Title: Xenopus laevis XELAEV_18021930mg (Nuclear pore complex protein Nup160) [A0A974HN51]

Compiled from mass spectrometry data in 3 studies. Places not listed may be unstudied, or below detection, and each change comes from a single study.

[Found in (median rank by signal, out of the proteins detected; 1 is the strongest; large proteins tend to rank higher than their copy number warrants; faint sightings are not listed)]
- oocytes | no. 2000 of 5100 (1 study)

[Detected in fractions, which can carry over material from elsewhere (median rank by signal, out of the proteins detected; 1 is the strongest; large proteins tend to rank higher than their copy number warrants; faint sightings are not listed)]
- egg extract, chromatin | no. 90 of 760 (2 studies, 44 to 140)

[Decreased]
- UV-C irradiated DNA vs untreated DNA [sperm chromatin re-isolated from Xenopus laevis egg extract]: 2.5x (n=4)

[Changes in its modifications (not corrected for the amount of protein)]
- Y1146 phosphorylation (A0A974HN51): Gwl depletion vs control antibody, at germinal vesicle breakdown [progesterone-matured Xenopus laevis oocytes injected with HA-TRIM21 mRNA]: 15x higher (n=5)